## Mus musculus Lppr4 – Lipid phosphate phosphatase-related protein type 4 [A0A0G2JGY9]

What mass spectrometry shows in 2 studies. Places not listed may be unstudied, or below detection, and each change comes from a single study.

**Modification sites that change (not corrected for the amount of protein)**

* S302 phosphorylation (A0A0G2JGY9): pilocarpine-induced status epilepticus vs mock treatment, both 4 h after, diazepam given to both — hippocampus of adult male C57BL/6N mice — 2.1× lower (n=4)
* S328 phosphorylation (A0A0G2JGY9): pilocarpine-induced status epilepticus vs mock treatment, both 4 h after, diazepam given to both — hippocampus of adult male C57BL/6N mice — 1.3× lower (n=4)
* S37 phosphorylation (A0A0G2JGY9): high KCl (56 mM, 5 min) vs low KCl (5.6 mM, 5 min) — cultured hippocampal neurons from mouse embryos (DIV21) — 1.9× lower (n=4)
* S416 phosphorylation (A0A0G2JGY9): high KCl (56 mM, 5 min) vs low KCl (5.6 mM, 5 min) — cultured hippocampal neurons from mouse embryos (DIV21) — 1.4× lower (n=4)
* S416 phosphorylation (A0A0G2JGY9): pilocarpine-induced status epilepticus vs mock treatment, both 4 h after, diazepam given to both — hippocampus of adult male C57BL/6N mice — 1.5× lower (n=4)
* S427 phosphorylation (A0A0G2JGY9): pilocarpine-induced status epilepticus vs mock treatment, both 4 h after, diazepam given to both — hippocampus of adult male C57BL/6N mice — 1.6× lower (n=4)
* S536 phosphorylation (A0A0G2JGY9): pilocarpine-induced status epilepticus vs mock treatment, both 4 h after, diazepam given to both — hippocampus of adult male C57BL/6N mice — 1.7× lower (n=4)
* S550 phosphorylation (A0A0G2JGY9): high KCl (56 mM, 5 min) vs low KCl (5.6 mM, 5 min) — cultured hippocampal neurons from mouse embryos (DIV21) — 1.5× lower (n=4)
* S591 phosphorylation (A0A0G2JGY9): high KCl (56 mM, 5 min) vs low KCl (5.6 mM, 5 min) — cultured hippocampal neurons from mouse embryos (DIV21) — 2.1× lower (n=4)
* S617 phosphorylation (A0A0G2JGY9): pilocarpine-induced status epilepticus vs mock treatment, both 4 h after, diazepam given to both — hippocampus of adult male C57BL/6N mice — 1.5× lower (n=4)
* S620 phosphorylation (A0A0G2JGY9): pilocarpine-induced status epilepticus vs mock treatment, both 4 h after, diazepam given to both — hippocampus of adult male C57BL/6N mice — 1.6× lower (n=4)
* S627 phosphorylation (A0A0G2JGY9): high KCl (56 mM, 5 min) vs low KCl (5.6 mM, 5 min) — cultured hippocampal neurons from mouse embryos (DIV21) — 1.9× lower (n=4)
* S627 phosphorylation (A0A0G2JGY9): pilocarpine-induced status epilepticus vs mock treatment, both 4 h after, diazepam given to both — hippocampus of adult male C57BL/6N mice — 1.5× lower (n=4)
* S688 phosphorylation (A0A0G2JGY9): high KCl (56 mM, 5 min) vs low KCl (5.6 mM, 5 min) — cultured hippocampal neurons from mouse embryos (DIV21) — 1.9× lower (n=4)
* S688 phosphorylation (A0A0G2JGY9): pilocarpine-induced status epilepticus vs mock treatment, both 4 h after, diazepam given to both — hippocampus of adult male C57BL/6N mice — 1.4× lower (n=4)
* T291 phosphorylation (A0A0G2JGY9): high KCl (56 mM, 5 min) vs low KCl (5.6 mM, 5 min) — cultured hippocampal neurons from mouse embryos (DIV21) — 1.6× higher (n=4)
* T359 phosphorylation (A0A0G2JGY9): high KCl (56 mM, 5 min) vs low KCl (5.6 mM, 5 min) — cultured hippocampal neurons from mouse embryos (DIV21) — 1.4× lower (n=4)
* T36 phosphorylation (A0A0G2JGY9): high KCl (56 mM, 5 min) vs low KCl (5.6 mM, 5 min) — cultured hippocampal neurons from mouse embryos (DIV21) — 1.5× lower (n=4)